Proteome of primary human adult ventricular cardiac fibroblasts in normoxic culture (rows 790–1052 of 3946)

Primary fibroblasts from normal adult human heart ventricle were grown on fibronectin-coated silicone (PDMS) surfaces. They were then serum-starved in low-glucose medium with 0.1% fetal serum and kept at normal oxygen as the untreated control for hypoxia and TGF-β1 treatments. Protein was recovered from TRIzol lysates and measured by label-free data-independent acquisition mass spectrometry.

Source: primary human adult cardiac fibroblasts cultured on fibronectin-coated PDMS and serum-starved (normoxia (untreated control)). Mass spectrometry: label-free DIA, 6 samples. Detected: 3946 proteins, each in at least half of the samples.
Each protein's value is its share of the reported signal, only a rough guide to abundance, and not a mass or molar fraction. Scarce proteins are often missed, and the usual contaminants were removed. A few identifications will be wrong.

Gene	Protein name	Share (%)
ERP44	Endoplasmic reticulum resident protein 44	0.019
TBCA	Tubulin-specific chaperone A	0.019
DBNL	Drebrin-like protein	0.019
CD47	Leukocyte surface antigen CD47	0.019
HNRNPDL	Heterogeneous nuclear ribonucleoprotein D-like	0.019
GTF3C1	General transcription factor 3C polypeptide 1	0.019
TMED5	Transmembrane emp24 domain-containing protein 5	0.019
SDHB	Succinate dehydrogenase [ubiquinone] iron-sulfur subunit, mitochondrial	0.019
CRK	Adapter molecule crk	0.019
MAP1B	Microtubule-associated protein 1B	0.019
BCAT1	Branched-chain-amino-acid aminotransferase, cytosolic	0.019
HADH	Hydroxyacyl-coenzyme A dehydrogenase, mitochondrial	0.019
CLEC3B	Tetranectin	0.019
NSF	Vesicle-fusing ATPase	0.019
HARS1	Histidine--tRNA ligase, cytoplasmic	0.019
SNTB1	Beta-1-syntrophin	0.019
ARL8B	ADP-ribosylation factor-like protein 8B	0.019
CIRBP	Cold-inducible RNA-binding protein	0.019
USO1	General vesicular transport factor p115	0.019
HNRNPH1	Heterogeneous nuclear ribonucleoprotein H	0.019
MTPN	Myotrophin	0.019
RPL10	Large ribosomal subunit protein uL16	0.019
DDX1	ATP-dependent RNA helicase DDX1	0.019
CCDC6	Coiled-coil domain-containing protein 6	0.019
AP3M1	AP-3 complex subunit mu-1	0.019
PGM3	Phosphoacetylglucosamine mutase	0.019
TMCO1	Calcium load-activated calcium channel	0.019
SGSH	N-sulphoglucosamine sulphohydrolase	0.019
PARVA	Alpha-parvin	0.019
DDX6	Probable ATP-dependent RNA helicase DDX6	0.018
RANBP1	Ran-specific GTPase-activating protein	0.018
UBE2K	Ubiquitin-conjugating enzyme E2 K	0.018
HEXA	Beta-hexosaminidase subunit alpha	0.018
DDX17	Probable ATP-dependent RNA helicase DDX17	0.018
RAB14	Ras-related protein Rab-14	0.018
ELAVL1	ELAV-like protein 1	0.018
CACNA2D1	Voltage-dependent calcium channel subunit alpha-2/delta-1	0.018
RUVBL1	RuvB-like 1	0.018
SLC25A24	Mitochondrial adenyl nucleotide antiporter SLC25A24	0.018
TJP2	Tight junction protein 2	0.018
SNX12	Sorting nexin-12	0.018
AIFM1	Apoptosis-inducing factor 1, mitochondrial	0.018
EIF3G	Eukaryotic translation initiation factor 3 subunit G	0.018
DSP	Desmoplakin	0.018
EIF3B	Eukaryotic translation initiation factor 3 subunit B	0.018
DHCR7	7-dehydrocholesterol reductase	0.018
NEDD8	Ubiquitin-like protein NEDD8	0.018
KLC1	Kinesin light chain 1	0.018
CSPG4	Chondroitin sulfate proteoglycan 4	0.018
PFKM	ATP-dependent 6-phosphofructokinase, muscle type	0.018
U2AF2	Splicing factor U2AF 65 kDa subunit	0.018
PSMA5	Proteasome subunit alpha type-5	0.018
ARHGAP35	Rho GTPase-activating protein 35	0.018
ENO2	Gamma-enolase	0.018
IMPDH2	Inosine-5'-monophosphate dehydrogenase 2	0.018
C1QBP	Complement component 1 Q subcomponent-binding protein, mitochondrial	0.018
RRBP1	Ribosome-binding protein 1	0.018
AP2A1	AP-2 complex subunit alpha-1	0.018
LMOD1	Leiomodin-1	0.018
HEBP1	Heme-binding protein 1	0.018
NSDHL	Sterol-4-alpha-carboxylate 3-dehydrogenase, decarboxylating	0.018
TMEM263	Transmembrane protein 263	0.018
ACADVL	Very long-chain specific acyl-CoA dehydrogenase, mitochondrial	0.018
SF3B2	Splicing factor 3B subunit 2	0.018
RALY	RNA-binding protein Raly	0.017
RBBP4/RBBP7	Histone-binding protein RBBP4	0.017
SARNP	SAP domain-containing ribonucleoprotein	0.017
RPL37A	Large ribosomal subunit protein eL43	0.017
RAB13	Ras-related protein Rab-13	0.017
GUK1	Guanylate kinase	0.017
RNPEP	Aminopeptidase B	0.017
DYNC1H1	Cytoplasmic dynein 1 heavy chain 1	0.017
STING1	Stimulator of interferon genes protein	0.017
HNRNPA0	Heterogeneous nuclear ribonucleoprotein A0	0.017
HSPG2	Basement membrane-specific heparan sulfate proteoglycan core protein	0.017
CPNE1	Copine-1	0.017
NUDT5	ADP-sugar pyrophosphatase	0.017
RO60	RNA-binding protein RO60	0.017
APOE	Apolipoprotein E	0.017
KHSRP	Far upstream element-binding protein 2	0.017
PDCD6IP	Programmed cell death 6-interacting protein	0.017
UBE2I	SUMO-conjugating enzyme UBC9	0.017
COPG1	Coatomer subunit gamma-1	0.017
UFL1	E3 UFM1-protein ligase 1	0.017
AKR1C3	Aldo-keto reductase family 1 member C3	0.017
CLTA	Clathrin light chain A	0.017
TOMM70	Mitochondrial import receptor subunit TOM70	0.017
HLA-C	HLA class I histocompatibility antigen, C alpha chain	0.017
EIF5	Eukaryotic translation initiation factor 5	0.017
PURA	Transcriptional activator protein Pur-alpha	0.017
CD36	Platelet glycoprotein 4	0.017
RRAS2	Ras-related protein R-Ras2	0.017
C3	Complement C3	0.017
P3H3	Prolyl 3-hydroxylase 3	0.017
GYS1	Glycogen [starch] synthase, muscle	0.017
NEK7	Serine/threonine-protein kinase Nek7	0.017
TOR1A	Torsin-1A	0.017
MGP	Matrix Gla protein	0.017
EIF3A	Eukaryotic translation initiation factor 3 subunit A	0.016
DNM1L	Dynamin-1-like protein	0.016
DNAJB4	DnaJ homolog subfamily B member 4	0.016
EPS8	Epidermal growth factor receptor kinase substrate 8	0.016
RABL6	Rab-like protein 6	0.016
PTGES3	Prostaglandin E synthase 3	0.016
ASNS	Asparagine synthetase [glutamine-hydrolyzing]	0.016
HNRNPUL1	Heterogeneous nuclear ribonucleoprotein U-like protein 1	0.016
MAT2A	S-adenosylmethionine synthase isoform type-2	0.016
PVR	Poliovirus receptor	0.016
IDI1	Isopentenyl-diphosphate Delta-isomerase 1	0.016
MAPK3	Mitogen-activated protein kinase 3	0.016
TARDBP	TAR DNA-binding protein 43	0.016
CSNK2A1	Casein kinase II subunit alpha	0.016
SLC2A1	Solute carrier family 2, facilitated glucose transporter member 1	0.016
LMNB2	Lamin-B2	0.016
KHDRBS1	KH domain-containing, RNA-binding, signal transduction-associated protein 1	0.016
AKR7A2	Aflatoxin B1 aldehyde reductase member 2	0.016
CD59	CD59 glycoprotein	0.016
SERBP1	SERPINE1 mRNA-binding protein 1	0.016
EIF3L	Eukaryotic translation initiation factor 3 subunit L	0.016
COPB1	Coatomer subunit beta	0.016
ETF1	Eukaryotic peptide chain release factor subunit 1	0.016
ALDH9A1	4-trimethylaminobutyraldehyde dehydrogenase	0.016
CARS1	Cysteine--tRNA ligase, cytoplasmic	0.016
ARHGDIB	Rho GDP-dissociation inhibitor 2	0.016
PRCP	Lysosomal Pro-X carboxypeptidase	0.016
S100A8	Protein S100-A8	0.016
CAST	Calpastatin	0.016
RDX	Radixin	0.016
PRKACA/PRKACB	cAMP-dependent protein kinase catalytic subunit alpha	0.016
STX7	Syntaxin-7	0.016
UBE2D2	Ubiquitin-conjugating enzyme E2 D2	0.016
PGRMC1	Membrane-associated progesterone receptor component 1	0.016
PSMB4	Proteasome subunit beta type-4	0.016
SEC31A	Protein transport protein Sec31A	0.016
ITGA5	Integrin alpha-5	0.016
ERLIN2	Erlin-2	0.016
DYNC1LI2	Cytoplasmic dynein 1 light intermediate chain 2	0.016
GSS	Glutathione synthetase	0.016
PSMB3	Proteasome subunit beta type-3	0.016
DNAJB11	DnaJ homolog subfamily B member 11	0.016
ADD3	Gamma-adducin	0.016
LTA4H	Leukotriene A-4 hydrolase	0.016
PDHA1	Pyruvate dehydrogenase E1 component subunit alpha, somatic form, mitochondrial	0.016
OAT	Ornithine aminotransferase, mitochondrial	0.016
MTDH	Protein LYRIC	0.016
PAPSS1	Bifunctional 3'-phosphoadenosine 5'-phosphosulfate synthase 1	0.016
APRT	Adenine phosphoribosyltransferase	0.016
SRSF2	Serine/arginine-rich splicing factor 2	0.016
TWF1	Twinfilin-1	0.016
HACD3	Very-long-chain (3R)-3-hydroxyacyl-CoA dehydratase 3	0.016
CPNE3	Copine-3	0.016
SH3BGRL	Adapter SH3BGRL	0.016
RAI14	Ankycorbin	0.016
PSMD7	26S proteasome non-ATPase regulatory subunit 7	0.015
PRPF8	Pre-mRNA-processing-splicing factor 8	0.015
MANF	Mesencephalic astrocyte-derived neurotrophic factor	0.015
RER1	Protein RER1	0.015
ISYNA1	Inositol-3-phosphate synthase 1	0.015
TMX3	Protein disulfide-isomerase TMX3	0.015
ATP6AP1	V-type proton ATPase subunit S1	0.015
MTAP	S-methyl-5'-thioadenosine phosphorylase	0.015
GLOD4	Glyoxalase domain-containing protein 4	0.015
FABP3	Fatty acid-binding protein, heart	0.015
BTF3L4	Transcription factor BTF3 homolog 4	0.015
PELO	Protein pelota homolog	0.015
NOMO1	BOS complex subunit NOMO1	0.015
BANF1	Barrier-to-autointegration factor	0.015
DNAJA2	DnaJ homolog subfamily A member 2	0.015
PRKAR2A	cAMP-dependent protein kinase type II-alpha regulatory subunit	0.015
ASPH	Aspartyl/asparaginyl beta-hydroxylase	0.015
PPP3CA	Protein phosphatase 3 catalytic subunit alpha	0.015
GPNMB	Transmembrane glycoprotein NMB	0.015
SSBP1	Single-stranded DNA-binding protein, mitochondrial	0.015
SUMF2	Inactive C-alpha-formylglycine-generating enzyme 2	0.015
MOGS	Mannosyl-oligosaccharide glucosidase	0.015
RUVBL2	RuvB-like 2	0.015
LAMC1	Laminin subunit gamma-1	0.015
PDIA5	Protein disulfide-isomerase A5	0.015
GPC1	Glypican-1	0.015
GNAI3	Guanine nucleotide-binding protein G(i) subunit alpha-3	0.015
ARMCX3	Armadillo repeat-containing X-linked protein 3	0.015
GRHPR	Glyoxylate reductase/hydroxypyruvate reductase	0.015
TSN	Translin	0.015
FKBP14	Peptidyl-prolyl cis-trans isomerase FKBP14	0.015
PSMD13	26S proteasome non-ATPase regulatory subunit 13	0.015
RAB35	Ras-related protein Rab-35	0.015
FUBP1	Far upstream element-binding protein 1	0.015
ASF1A	Histone chaperone ASF1A	0.015
TMEM97	Sigma intracellular receptor 2	0.015
CTSL	Procathepsin L	0.015
SH3GL1	Endophilin-A2	0.015
PAK2	Serine/threonine-protein kinase PAK 2	0.015
RETREG3	Reticulophagy regulator 3	0.015
TWF2	Twinfilin-2	0.015
TRAM1	Translocating chain-associated membrane protein 1	0.015
CREG1	Protein CREG1	0.015
SERPINB1	Leukocyte elastase inhibitor	0.015
MAP2K1	Dual specificity mitogen-activated protein kinase kinase 1	0.015
TINAGL1	Tubulointerstitial nephritis antigen-like	0.015
LIMS1	LIM and senescent cell antigen-like-containing domain protein 1	0.015
BPGM	Bisphosphoglycerate mutase	0.015
GLS	Glutaminase kidney isoform, mitochondrial	0.015
TMED7	Transmembrane emp24 domain-containing protein 7	0.015
SFXN1	Sideroflexin-1	0.015
GGH	Gamma-glutamyl hydrolase	0.015
THRAP3	Thyroid hormone receptor-associated protein 3	0.015
PPP1R14A	Protein phosphatase 1 regulatory subunit 14A	0.015
FGF2	Fibroblast growth factor 2	0.015
BAG2	BAG family molecular chaperone regulator 2	0.015
THY1	Thy-1 membrane glycoprotein	0.014
NCLN	BOS complex subunit NCLN	0.014
RAB3B	Ras-related protein Rab-3B	0.014
MRC2	C-type mannose receptor 2	0.014
MAT2B	Methionine adenosyltransferase 2 subunit beta	0.014
SNX2	Sorting nexin-2	0.014
PRKAB1	5'-AMP-activated protein kinase subunit beta-1	0.014
ATP6V1B2	V-type proton ATPase subunit B, brain isoform	0.014
COPA	Coatomer subunit alpha	0.014
ANP32A	Acidic leucine-rich nuclear phosphoprotein 32 family member A	0.014
PAWR	PRKC apoptosis WT1 regulator protein	0.014
ACAT2	Acetyl-CoA acetyltransferase, cytosolic	0.014
MCTS1	Malignant T-cell-amplified sequence 1	0.014
DNAJC3	DnaJ homolog subfamily C member 3	0.014
WDR44	WD repeat-containing protein 44	0.014
RDH11	Retinol dehydrogenase 11	0.014
EIF3E	Eukaryotic translation initiation factor 3 subunit E	0.014
EIF3H	Eukaryotic translation initiation factor 3 subunit H	0.014
TIMP1	Metalloproteinase inhibitor 1	0.014
REXO2	Oligoribonuclease, mitochondrial	0.014
HDGF	Hepatoma-derived growth factor	0.014
MEST	Mesoderm-specific transcript homolog protein	0.014
EIF4A3	Eukaryotic initiation factor 4A-III	0.014
FIS1	Mitochondrial fission 1 protein	0.014
SRSF9	Serine/arginine-rich splicing factor 9	0.014
PTGS1	Prostaglandin G/H synthase 1	0.014
FBN1	Fibrillin-1	0.014
MTHFD1	C-1-tetrahydrofolate synthase, cytoplasmic	0.014
EDF1	Endothelial differentiation-related factor 1	0.014
DPM1	Dolichol-phosphate mannosyltransferase subunit 1	0.014
AP3B1	AP-3 complex subunit beta-1	0.014
ARSA	Arylsulfatase A	0.014
CLTCL1/CLTC	Clathrin heavy chain 2	0.014
MYO1D	Unconventional myosin-Id	0.014
SCRN1	Secernin-1	0.014
AK4	Adenylate kinase 4, mitochondrial	0.014
HSD17B10	3-hydroxyacyl-CoA dehydrogenase type-2	0.014
HSPH1	Heat shock protein 105 kDa	0.014
LUC7L2	Putative RNA-binding protein Luc7-like 2	0.014
HSPB7	Heat shock protein beta-7	0.014
UGGT1	UDP-glucose:glycoprotein glucosyltransferase 1	0.014
NDUFB10	NADH dehydrogenase [ubiquinone] 1 beta subcomplex subunit 10	0.014
CDV3	Protein CDV3 homolog	0.014
AIP	AH receptor-interacting protein	0.014
GNAQ	Guanine nucleotide-binding protein G(q) subunit alpha	0.014
RAB18	Ras-related protein Rab-18	0.014
COL6A3	Collagen alpha-3(VI) chain	0.014
HNRNPH3	Heterogeneous nuclear ribonucleoprotein H3	0.014
SNRPA	U1 small nuclear ribonucleoprotein A	0.014
ALDH7A1	Alpha-aminoadipic semialdehyde dehydrogenase	0.014
CYB5B	Cytochrome b5 type B	0.014
SNX6	Sorting nexin-6	0.014
DYNC1I2	Cytoplasmic dynein 1 intermediate chain 2	0.014
PSMD1	26S proteasome non-ATPase regulatory subunit 1	0.014